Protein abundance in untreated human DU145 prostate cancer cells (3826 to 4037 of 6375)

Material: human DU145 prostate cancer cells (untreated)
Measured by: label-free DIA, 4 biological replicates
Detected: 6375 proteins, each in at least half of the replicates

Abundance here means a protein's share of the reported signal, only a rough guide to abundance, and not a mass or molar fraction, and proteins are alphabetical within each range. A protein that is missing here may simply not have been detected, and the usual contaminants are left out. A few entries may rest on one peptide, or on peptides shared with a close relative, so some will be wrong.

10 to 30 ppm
AAMP; ABHD12; ABHD16A; ACYP2; ADAM15; AGTPBP1; AIDA; AKAP8L; ASRGL1; ATG2B; ATP9A; B3GAT3; B4GALT7; BAZ2A; BCL7A.
BRD4; C11orf54; CBLB; CCDC90B; CD55; CD81; CEBPB; CEP55; CEP97; CHD3; CKAP2L; COA7; COG4; COMMD4; COMMD8.
CPNE2; CRLF3; CTNNAL1; CUL1; CXorf38; CYP4F2/CYP4F3/CYP4F12; CYSTM1; DBT; DCTN4; DDX28; DDX3Y; DEGS1; DHRS1; DHRS11; DHX38.
DHX57; DIMT1; DNAJC5; DNASE2; DNLZ; DOCK10; DTNA; E2F4; EARS2; EDC3; EML4; ENPP4; EPHX2; EPM2AIP1; ETFDH.
F8A1; FADS1; FAM83A; FOXK2; FUCA2; FZD6; GAN; GATB; GATC; GLMN; GLTP; GMPR2; GOLPH3; GPATCH11; GPATCH8.
GSDME; GTF2A1; GULP1; HDHD2; HSCB; IFT22; KAT8; KATNA1; KIAA2013; KIF1B; LAIR1/LAIR2; LEP; LGALS3BP; LPCAT4; LPGAT1.
MAP7; MAPK8; MAPRE3; MARK2; MCL1; MED20; METTL14; MICAL2; MMAB; MOV10; MRM1; MRPL32; MRPL40; MRPS21; MTHFS.
MTRR; MVK; NAA20; NAA40; NABP1; NBN; NCAPG2; NCK2; NDUFS5; NEK7; NHERF2; NIF3L1; NOP9; NR2C2AP; NUDT11.
NUSAP1; ORC6; OTUD7B; PANK3; PDCD4; PDE6D; PDIA5; PDRG1; PHF19; PHYHD1; PI4KB; PIP5K1A; PLBD2; PLCG1; POLD3.
POLRMT; PON2; PPP1R13L; PPT1; PREPL; PRNP; PRODH; PRPF31; PRRC2B; QTRT2; RABGGTA; RABL3; RBM19; REPS1; RETREG3.
RETSAT; RGS10; RIOK1; RIPOR1; RNASEH2C; RNF114; RNF14; RNF149; RPP14; RPS4Y1; RPS6KA4; RSF1; RTF2; SACM1L; SERINC1.
SLC27A2; SLC33A1; SMC6; SMG8; SMYD3; SNAPIN; SNX5; SPATS2L; SPG21; SPOUT1; SSNA1; STX6; STX8; STXBP4; SURF1.
SURF2; SYF2; SYNGR1; SYS1; TAOK1; TARBP2; TASOR; TBC1D23; TFB1M; TIGAR; TIMM10B; TIPIN; TMEM128; TMEM238; TMEM68.
TNKS; TOLLIP; TRNAU1AP; TSPAN15; TSSC4; TWSG1; UBASH3A; UBL7; UBN2; UQCR10; VPS37C; VPS41; VPS50; VWA8; WWTR1.
XPO6; YOD1.